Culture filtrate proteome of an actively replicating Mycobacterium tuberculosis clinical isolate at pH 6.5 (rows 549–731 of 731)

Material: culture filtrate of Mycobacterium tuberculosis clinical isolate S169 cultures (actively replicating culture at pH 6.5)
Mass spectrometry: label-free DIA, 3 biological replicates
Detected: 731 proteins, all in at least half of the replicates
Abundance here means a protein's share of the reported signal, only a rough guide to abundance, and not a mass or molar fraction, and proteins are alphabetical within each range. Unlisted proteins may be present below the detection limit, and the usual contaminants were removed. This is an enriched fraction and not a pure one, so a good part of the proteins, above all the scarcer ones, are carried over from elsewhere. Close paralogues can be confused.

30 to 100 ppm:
symbol,protein
accA1,Biotin-dependent 3-methylcrotonyl-coenzyme A carboxylase alpha1 subunit
adhB,Alcohol dehydrogenase B
ahpC,Alkyl hydroperoxide reductase C
ahpE,Alkyl hydroperoxide reductase E
alaS,Alanine--tRNA ligase
aldC,Putative succinate-semialdehyde dehydrogenase [NADP(+)] 2
alr,Alanine racemase
apeB,Probable M18 family aminopeptidase 2
argF,Ornithine carbamoyltransferase
argJ,Arginine biosynthesis bifunctional protein ArgJ
blaI,Transcriptional regulator BlaI
chp1,SL1278 acyltransferase Chp1
cmaA1,Cyclopropane mycolic acid synthase 1
csd,Probable cysteine desulfurase
cysM,O-phosphoserine sulfhydrylase
dapD,"2,3,4,5-tetrahydropyridine-2,6-dicarboxylate N-succinyltransferase"
dapE2,Conserved protein
ddn,Deazaflavin-dependent nitroreductase
dppA,Probable periplasmic dipeptide-binding lipoprotein DppA
dyp,Dye-decolorizing peroxidase
ettA,Energy-dependent translational throttle protein EttA
fabG5,Probable short-chain type dehydrogenase/reductase
fadB4,Probable NADPH quinone oxidoreductase FadB4 (NADPH:quinone reductase) (Zeta-crystallin)
fadD28,Long-chain-fatty-acid--AMP ligase FadD28
fadE4,Probable acyl-CoA dehydrogenase FadE4
fadE6,Probable acyl-CoA dehydrogenase FadE6
fas,Probable fatty acid synthase Fas (Fatty acid synthetase)
fgd1,F420-dependent glucose-6-phosphate dehydrogenase
folD,Bifunctional protein FolD
gatC,Glutamyl-tRNA(Gln) amidotransferase subunit C
gcvH,Glycine cleavage system H protein
glnA4,Probable glutamine synthetase GlnA4 (Glutamine synthase) (GS-II)
glyQS,Glycine--tRNA ligase
gmdA,"GDP-mannose 4,6-dehydratase"
gpgP,Glucosyl-3-phosphoglycerate phosphatase
guaB3,Uncharacterized oxidoreductase Rv3410c
hemC,Porphobilinogen deaminase
hemL,"Glutamate-1-semialdehyde 2,1-aminomutase"
hisD,Histidinol dehydrogenase
hom,Homoserine dehydrogenase
hsaE,Probable hydratase
ilvA,L-threonine dehydratase biosynthetic IlvA
inhA,Enoyl-[acyl-carrier-protein] reductase [NADH]
ispD,2-C-methyl-D-erythritol 4-phosphate cytidylyltransferase
ispE,4-diphosphocytidyl-2-C-methyl-D-erythritol kinase
ispG,4-hydroxy-3-methylbut-2-en-1-yl diphosphate synthase (flavodoxin)
korB,2-oxoglutarate oxidoreductase subunit KorB
leuB,3-isopropylmalate dehydrogenase
lpdB,Probable oxidoreductase
lppL,Probable conserved lipoprotein LppL
lppM,Protein LppM
lppW,Putative lipoprotein LppW
lpqD,Probable conserved lipoprotein LpqD
lpqH,Lipoprotein LpqH
lpqZ,Probable lipoprotein LpqZ
lprK,Possible Mce-family lipoprotein LprK (Mce-family lipoprotein Mce1E)
lprO,Possible lipoprotein LprO
mbcT,NAD(+) phosphorylase MbcT
mmpR5,HTH-type transcriptional regulator MmpR5
mmsA,methylmalonate-semialdehyde dehydrogenase (CoA acylating)
moaC2,Cyclic pyranopterin monophosphate synthase 2
msl3,Mycolipanoate synthase
mtcA2,Carbonic anhydrase 2
mviN,Probable peptidoglycan biosynthesis protein MviN
mycP1,Mycosin-1
mycP3,Mycosin-3
mycP5,Mycosin-5
mymT,Metallothionein
narL,Probable transcriptional regulatory protein NarL
nrdE,Ribonucleoside-diphosphate reductase subunit alpha
nrdF1,Ribonucleoside-diphosphate reductase subunit beta nrdF1
nuoB,NADH-quinone oxidoreductase subunit B
nuoC,NADH-quinone oxidoreductase subunit C
nuoG,NADH-quinone oxidoreductase subunit G
nuoI,NADH-quinone oxidoreductase subunit I
php,Phosphotriesterase homology protein
pknG,Serine/threonine-protein kinase PknG
PPE59,Uncharacterized PPE family protein PPE59
ppsE,Phenolphthiocerol/phthiocerol polyketide synthase subunit E
purC,Phosphoribosylaminoimidazole-succinocarboxamide synthase
purK,N5-carboxyaminoimidazole ribonucleotide synthase
pyrF,Orotidine 5'-phosphate decarboxylase
pyrG,CTP synthase
recA,Protein RecA
ribD,Riboflavin biosynthesis protein RibD
rnj,Ribonuclease J
rpsT,Small ribosomal subunit protein bS20
ruvA,Holliday junction branch migration complex subunit RuvA
Rv0036c,Uncharacterized protein Rv0036c
Rv0146,Putative S-adenosyl-L-methionine-dependent methyltransferase Rv0146
Rv0216,Double hotdog hydratase
Rv0227c,Probable conserved membrane protein
Rv0331,Possible dehydrogenase/reductase
Rv0394c,Possible secreted protein
Rv0457c,Probable peptidase
Rv0477,Uncharacterized protein Rv0477
Rv0484c,Uncharacterized oxidoreductase Rv0484c
Rv0538,Possible conserved membrane protein
Rv0634A,Uncharacterized protein Rv0634A
Rv0635,UPF0336 protein Rv0635
Rv0686,Probable membrane protein
Rv0813c,Peroxynitrite isomerase 2
Rv0877,Uncharacterized protein Rv0877
Rv0926c,"2,4-diaminopentanoate dehydrogenase C-terminal domain-containing protein"
Rv1063c,Uncharacterized NTE family protein Rv1063c
Rv1100,Conserved protein
Rv1261c,F420H(2)-dependent quinone reductase Rv1261c
Rv1314c,Corrinoid adenosyltransferase
Rv1333,Uncharacterized aminopeptidase Rv1333
Rv1362c,Uncharacterized protein Rv1362c
Rv1476,Membrane protein Rv1476
Rv1638A,Phage shock protein A (IM30)
Rv1683,Possible bifunctional enzyme long-chain acyl-CoA synthase and lipase
Rv1703c,Probable O-methyltransferase Rv1703c
Rv1748,Uncharacterized protein
Rv1778c,Uncharacterized protein
Rv1893,Uncharacterized protein
Rv2148c,Pyridoxal phosphate homeostasis protein
Rv2149c,Purine nucleoside phosphorylase Rv2149c
Rv2229c,Uncharacterized protein Rv2229c
Rv2230c,GTP cyclohydrolase 1 type 2 homolog
Rv2237A,Conserved protein
Rv2315c,Conserved protein
Rv2327,Conserved protein
Rv2563,Uncharacterized ABC transporter permease Rv2563
Rv2576c,Uncharacterized protein Rv2576c
Rv2581c,Uncharacterized protein Rv2581c
Rv2623,Universal stress protein Rv2623
Rv2629,Uncharacterized protein Rv2629
Rv2632c,Uncharacterized protein Rv2632c
Rv2844,Conserved alanine rich protein
Rv2915c,Uncharacterized protein Rv2915c
Rv2993c,Protein Rv2993c
Rv3096,"1,4-beta-xylanase"
Rv3198A,Putative glutaredoxin Rv3198A
Rv3209,Conserved hypothetical threonine and proline rich protein
Rv3210c,Conserved protein
Rv3231c,Conserved protein
Rv3237c,Conserved protein
Rv3520c,Putative coenzyme F420-dependent oxidoreductase Rv3520c
Rv3627c,Carboxypeptidase Rv3627c
Rv3732,Conserved protein
Rv3753c,Protein Rv3753c
Rv3755c,Conserved protein
Rv3778c,Uncharacterized protein Rv3778c
Rv3788,Uncharacterized protein Rv3788
secBL,SecB-like chaperone Rv1957
serB2,Phosphoserine phosphatase SerB2
sirR,
subI,Probable sulfate-binding lipoprotein SubI
tatA,Sec-independent protein translocase protein TatA
TB18.5,Conserved protein TB18.5
thiC,Phosphomethylpyrimidine synthase
thiG,Thiazole synthase
topA,DNA topoisomerase 1
treS,Trehalose synthase/amylase TreS
trmI,tRNA (adenine(58)-N(1))-methyltransferase TrmI
trpE,Anthranilate synthase component 1
trpS,Tryptophan--tRNA ligase
vapC11,Ribonuclease VapC11
vapC35,Ribonuclease VapC35
vapC51,Ribonuclease VapC51
ychF,Ribosome-binding ATPase YchF
zwf1,Glucose-6-phosphate 1-dehydrogenase 1

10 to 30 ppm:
gene,description
bkdB,3-methyl-2-oxobutanoate dehydrogenase subunit beta
dacB1,D-alanyl-D-alanine carboxypeptidase DacB1
fadE24,Probable acyl-CoA dehydrogenase FadE24
ffh,Signal recognition particle protein
icd-1,Isocitrate dehydrogenase [NADP] 1
phoU2,Phosphate-specific transport system accessory protein PhoU homolog 2
PPE22,Uncharacterized PPE family protein PPE22
Rv0161,Possible oxidoreductase
Rv0497,Uncharacterized protein Rv0497
Rv1194c,Conserved protein
Rv1211,Conserved protein
Rv2557,Uncharacterized protein Rv2557
Rv2575,Uncharacterized protein Rv2575
Rv2923c,Uncharacterized protein Rv2923c
Rv2966c,RNA/DNA methyltransferase Rv2966c
Rv3399,Putative S-adenosyl-L-methionine-dependent methyltransferase Rv3399
Rv3604c,Probable conserved transmembrane protein rich in alanine and arginine and proline
vapB10,Putative antitoxin VapB10

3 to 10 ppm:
gene name,description
lpqO,Probable conserved lipoprotein LpqO